C17orf75 Protein Njmu-R1 in Homo sapiens (entries 1 to 180 of 361)

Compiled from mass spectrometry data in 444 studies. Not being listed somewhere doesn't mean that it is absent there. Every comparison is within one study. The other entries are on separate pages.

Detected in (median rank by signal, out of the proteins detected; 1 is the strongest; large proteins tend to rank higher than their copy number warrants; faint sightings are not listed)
• EBC-1 cells [no. 950 of 7100 (1 study)]
• mammary xenograft tumor (Homo sapiens with Mus musculus) [no. 1400 of 8100 (1 study)]
• Ewing sarcoma xenograft tumors (Homo sapiens with Mus musculus) [no. 1300 of 5600 (1 study)]
• HEK293 Flp-In cells [no. 1800 of 8400 (1 study)]
• SCC61 cells [no. 1100 of 3300 (1 study)]
• sperm [no. 1400 of 5000 (5 studies, 930 to 2100)]
• Flp-In 293 cells [no. 1900 of 7700 (1 study)]
• NCI-H929 cells [no. 2000 of 8500 (1 study)]
• HepAD38 cells [no. 1500 of 4400 (1 study)]
• JJN-3 cells [no. 2100 of 8400 (1 study)]
• KM12L4a cells [no. 1800 of 5600 (1 study)]
• LM2 cells [no. 2100 of 7400 (1 study)]
• blastocyst [no. 1900 of 5800 (1 study)]
• prostate tumor orthograft (Homo sapiens with Mus musculus) [no. 1400 of 3000 (1 study)]
• OCI-Ly1 cells [no. 2300 of 7900 (1 study)]
• RC-K8 cells [no. 2300 of 7800 (1 study)]
• SCaBER cells [no. 1900 of 5400 (1 study)]
• NCI-H660 cells [no. 2600 of 9500 (1 study)]
• TT cells [no. 2500 of 8100 (1 study)]
• SQ20B cells [no. 1600 of 3200 (1 study)]
• testis [no. 2200 of 5700 (1 study)]
• lymphoma cell lines [no. 2800 of 9100 (1 study)]
• cultured breast cell line [no. 2500 of 6900 (1 study)]
• NCH82 cells [no. 1600 of 2600 (1 study)]
• blood platelets [no. 1900 of 3700 (2 studies, 1500 to 2300)]
• Ishikawa cells [no. 2600 of 6800 (1 study)]
• retinal pigment epithelium [no. 2600 of 7100 (1 study)]
• HLE-B3 cells [no. 2100 of 4600 (1 study)]
• 1BR3-hTERT cells [no. 2700 of 7400 (1 study)]
• COR-L24 cells [no. 3000 of 8500 (1 study)]
• prostate cancer organoids [no. 2800 of 7100 (1 study)]
• HBLAK cells [no. 1600 of 2400 (1 study)]
• mesangial cells [no. 2700 of 6800 (1 study)]
• SNU-423 cells [no. 2700 of 6600 (1 study)]
• D283 Med cells [no. 3200 of 9600 (1 study)]
• pancreatic islets [no. 2500 of 5800 (2 studies, 2300 to 2800)]
• Hep3B2.1-7 cells [no. 2700 of 6600 (1 study)]
• melanoma [no. 2900 of 7400 (2 studies, 2800 to 3100)]
• SW620 cells [no. 2800 of 6800 (3 studies, 2700 to 3900)]
• HCCLM3 cells [no. 2600 of 5800 (1 study)]
• 293T cells [no. 3000 of 7600 (1 study)]
• bone marrow stromal stem cells [no. 2100 of 3700 (1 study)]
• intestinal epithelial cell monolayers [no. 2600 of 5500 (1 study)]
• MOLT-4 cells [no. 2600 of 5600 (2 studies, 2200 to 2900)]
• dermal microvascular endothelial cells [no. 2800 of 6700 (2 studies, 2100 to 3600)]
• 293T cells (Homo sapiens with Severe acute respiratory syndrome coronavirus 2) [no. 3000 of 7600 (1 study)]
• A549-hACE2 cells (Homo sapiens with Severe acute respiratory syndrome coronavirus 2) [no. 2900 of 6700 (1 study)]
• iPSC-derived retinal pigment epithelium [no. 3000 of 7600 (1 study)]
• A549-hACE2 cells [no. 2900 of 6700 (1 study)]
• K029A cells [no. 2800 of 6600 (1 study)]
• glioma stem cells [no. 3200 of 8500 (2 studies, 2500 to 3900)]
• SNU-C5 cells [no. 3100 of 8000 (1 study)]
• HFFF2 cells (Homo sapiens with Human betaherpesvirus 5) [no. 2900 of 6800 (1 study)]
• A549 cells (Homo sapiens with Influenza A virus) [no. 3000 of 7100 (4 studies, 2200 to 3900)]
• HMC3 cells [no. 3200 of 8100 (2 studies, 2200 to 4100)]
• Flp-In T-REx 293 cells [no. 3200 of 8300 (1 study)]
• SNU-C5 cells (Homo sapiens with Escherichia coli) [no. 3400 of 9100 (1 study)]
• A549 cells (Homo sapiens with Simian adenovirus Y25 with Severe acute respiratory syndrome coronavirus 2) [no. 2800 of 6400 (1 study)]
• JSQ-3 cells [no. 2000 of 3300 (1 study)]
• A673 cells [no. 2900 of 6300 (1 study)]
• HaCaT cells (Homo sapiens with Human alphaherpesvirus 1) [no. 2700 of 5800 (1 study)]
• T24 cells [no. 3200 of 7700 (2 studies, 2400 to 4000)]
• colon cancer cells [no. 2800 of 6100 (1 study)]
• DLD-1 cells [no. 3000 of 6600 (5 studies, 1000 to 4300)]
• LNCaP cells [no. 2900 of 6300 (5 studies, 2700 to 3600)]
• SW1463 cells [no. 3400 of 8600 (1 study)]
• VCaP cells [no. 2900 of 6300 (2 studies, 2200 to 3600)]
• T47D cells [no. 2700 of 5600 (5 studies, 1700 to 3300)]
• H441 cells [no. 3300 of 7700 (2 studies, 2800 to 3700)]
• MM.1S cells [no. 3100 of 6800 (5 studies, 2400 to 3400)]
• HEK293T cells [no. 3100 of 7100 (20 studies, middle half 2500 to 4000)]
• MDA-MB-468 cells [no. 3100 of 6700 (3 studies, 2300 to 4800)]
• A549-ACE2 cells (Homo sapiens with Severe acute respiratory syndrome coronavirus 2) [no. 2800 of 5500 (2 studies, 2600 to 3000)]
• A-498 cells [no. 3200 of 7400 (1 study)]
• SUM159PT cells [no. 3000 of 6400 (2 studies, 2800 to 3300)]
• A375 cells [no. 3000 of 6500 (8 studies, middle half 2700 to 3600)]
• HFFF-TERT fibroblasts (Homo sapiens with human cytomegalovirus) [no. 2900 of 5800 (1 study)]
• NALM-6 cells [no. 3400 of 8100 (1 study)]
• THP-1 macrophages [no. 3000 of 6300 (2 studies, 2100 to 3900)]
• MEL202 R625G-DEG cells [no. 3400 of 7900 (1 study)]
• MCF7-TR cells [no. 2100 of 3100 (1 study)]
• U937 cells [no. 3100 of 6800 (2 studies, 2700 to 3600)]
• medulloblastoma tumor [no. 3500 of 8300 (1 study)]
• 22Rv1 cells [no. 3100 of 6300 (4 studies, 2800 to 3400)]
• HT-29 cells [no. 3500 of 8300 (4 studies, 2300 to 4700)]
• A549-ACE2 cells [no. 2800 of 5300 (2 studies, 2700 to 2900)]
• diffuse intrinsic pontine glioma cells [no. 2400 of 3800 (1 study)]
• cervical squamous cell carcinoma cells [no. 3100 of 6300 (1 study)]
• Huh7 cells (Homo sapiens with Severe acute respiratory syndrome coronavirus 2) [no. 3400 of 7600 (1 study)]
• HT-1080 cells [no. 3600 of 8500 (2 studies)]
• stem cell-derived cerebral organoids [no. 2900 of 5600 (1 study)]
• colorectal adenoma [no. 3100 of 6300 (2 studies)]
• SEM cells [no. 3500 of 8100 (1 study)]
• GAMG cells [no. 3300 of 7000 (2 studies, 2800 to 3700)]
• N/TERT-1 keratinocytes [no. 3300 of 6900 (1 study)]
• exocrine pancreas [no. 3000 of 5800 (2 studies, 2700 to 3300)]
• NB1 cells [no. 3600 of 8300 (2 studies, 2700 to 4500)]
• KM12SM cells [no. 3200 of 6700 (1 study)]
• MDA-MB-231 cells [no. 3100 of 6300 (16 studies, middle half 2800 to 3600)]
• MCF10A cells [no. 3400 of 7300 (4 studies, 3300 to 5100)]
• LS180 cells [no. 4200 of 11000 (1 study)]
• U-87 MG cells [no. 3600 of 7900 (2 studies, 3500 to 3700)]
• A549 cells [no. 3400 of 7300 (18 studies, middle half 2700 to 3900)]
• SW480 cells [no. 3600 of 7900 (5 studies, 1900 to 4400)]
• HFFF-TERT fibroblasts [no. 3300 of 6900 (2 studies, 2000 to 4600)]
• HFFF2 cells [no. 3300 of 6700 (1 study)]
• HFFF-TERT fibroblasts (Homo sapiens with Vaccinia virus) [no. 3400 of 6900 (2 studies, 2100 to 4600)]
• NCI-H1568 cells [no. 3400 of 7200 (1 study)]
• pancreas [no. 3200 of 6200 (3 studies, 2400 to 3300)]
• BT-549 cells [no. 3100 of 5900 (4 studies, 2400 to 3700)]
• enteroids [no. 3200 of 6300 (1 study)]
• HEK293 cells [no. 3400 of 7100 (26 studies, middle half 3000 to 4100)]
• mobilized peripheral blood CD34+ cells [no. 3700 of 8300 (1 study)]
• SW1990 cells [no. 3400 of 7000 (1 study)]
• Jurkat cells [no. 3500 of 7500 (9 studies, middle half 3100 to 3900)]
• kidney tubulointerstitium [no. 3400 of 6800 (1 study)]
• hTERT RPE-1 cells [no. 3600 of 7800 (2 studies, 2900 to 4400)]
• LS1034 cells [no. 3700 of 7900 (1 study)]
• MCF-7 cells [no. 3500 of 7200 (13 studies, middle half 2500 to 4100)]
• EGI-1 cells [no. 3100 of 5800 (1 study)]
• foreskin fibroblasts [no. 3500 of 7200 (1 study)]
• Hs 578T cells [no. 3100 of 5600 (2 studies, 2900 to 3300)]
• cancer-associated fibroblasts [no. 3300 of 6400 (1 study)]
• SH-SY5Y cells [no. 3700 of 8000 (10 studies, middle half 3500 to 3900)]
• cancer cell lines [no. 3500 of 6900 (2 studies, 2700 to 4200)]
• CHME3 cells [no. 2600 of 3800 (1 study)]
• TIG-3 cells [no. 3400 of 6700 (1 study)]
• HAP1 cells [no. 3500 of 7100 (9 studies, middle half 2200 to 3800)]
• A549 cells (Homo sapiens with Human adenovirus C serotype 5) [no. 3100 of 5600 (1 study)]
• 1321N1 cells [no. 4400 of 11000 (1 study)]
• 143B cells [no. 2800 of 4500 (1 study)]
• gastric cancer cell lines [no. 3600 of 7500 (1 study)]
• BT-474 cells [no. 3200 of 5800 (4 studies, 2500 to 4600)]
• U1 cells (Homo sapiens with Human immunodeficiency virus 1) [no. 3400 of 6400 (1 study)]
• KYSE-270 cells [no. 3900 of 8300 (1 study)]
• SK-N-BE(2) cells [no. 3400 of 6600 (2 studies, 3100 to 3800)]
• lung adenocarcinoma cells [no. 3600 of 7100 (2 studies, 3100 to 4000)]
• SU.86.86 cells [no. 3800 of 7900 (1 study)]
• MDA-MB-231-LM2 cells [no. 3200 of 5600 (1 study)]
• iPSC-derived endothelial cells [no. 3500 of 6700 (1 study)]
• fibroblasts (Homo sapiens with human cytomegalovirus) [no. 3500 of 6600 (1 study)]
• Calu-3 cells (Homo sapiens with Severe acute respiratory syndrome coronavirus 2) [no. 3700 of 7400 (3 studies, 2900 to 4800)]
• AMO-1 cells [no. 3100 of 5300 (1 study)]
• organotypic epidermis [no. 3500 of 6700 (1 study)]
• Huh7 cells [no. 3800 of 7900 (6 studies, 3400 to 5100)]
• U2OS cells [no. 3800 of 7700 (6 studies, 3200 to 4100)]
• QBI-293 cells [no. 3600 of 7000 (1 study)]
• HFFF-TERT fibroblasts (Homo sapiens with Human betaherpesvirus 5) [no. 3600 of 7000 (2 studies, 2800 to 4400)]
• A2780 cells [no. 3800 of 7600 (2 studies, 3600 to 4000)]
• HCT116 cells [no. 3700 of 7200 (11 studies, middle half 3300 to 4100)]
• HCT-15 cells [no. 3300 of 5900 (2 studies, 2900 to 3800)]
• leukemic stem/progenitor cells [no. 3800 of 7800 (1 study)]
• KM12C cells [no. 3600 of 6800 (1 study)]
• GP2d cells [no. 3400 of 6200 (1 study)]
• THP-1 macrophages (Homo sapiens with Vaccinia virus) [no. 3700 of 7200 (1 study)]
• medulloblastoma [no. 3800 of 7700 (2 studies, 3500 to 4200)]
• GSC456 glioblastoma stem cells [no. 3700 of 7000 (1 study)]
• LX-2 cells [no. 3800 of 7300 (2 studies, 3500 to 4000)]
• HaCaT cells [no. 4000 of 8400 (3 studies, 2700 to 4300)]
• anterior lens capsule [no. 3300 of 5500 (1 study)]
• coronary artery smooth muscle cells [no. 2800 of 4000 (1 study)]
• A549 cells (Homo sapiens with Influenza B virus) [no. 3200 of 5300 (1 study)]
• Merkel cell carcinoma xenograft tumor (Homo sapiens with Mus musculus) [no. 4600 of 11000 (1 study)]
• iPSC-derived microglia [no. 3600 of 6500 (1 study)]
• T cells [no. 3300 of 5400 (1 study)]
• jejunal mucosa [no. 3600 of 6400 (1 study)]
• BT-20 cells [no. 4000 of 8100 (1 study)]
• A431 cells [no. 4000 of 8000 (2 studies, 3100 to 4900)]
• A549-ACE2 cells (Homo sapiens with Severe acute respiratory syndrome-related coronavirus) [no. 3100 of 4800 (1 study)]
• jejunal enterocytes [no. 3500 of 6200 (1 study)]
• JeKo-1 cells [no. 3400 of 5500 (1 study)]
• Ewing sarcoma cells [no. 3900 of 7300 (1 study)]
• articular chondrocytes [no. 3900 of 7200 (1 study)]
• liver metastasis [no. 3800 of 7000 (1 study)]
• kidney tubular epithelial cells [no. 4400 of 9200 (1 study)]
• MCF7 and T47D cells [no. 3900 of 7400 (1 study)]
• T-ALL cells [no. 3900 of 7500 (1 study)]
• pancreatic neuroendocrine neoplasm [no. 3800 of 7000 (1 study)]
• kidney cortex [no. 3600 of 6200 (1 study)]
• embryonic stem cells [no. 4100 of 8100 (4 studies, 3800 to 5400)]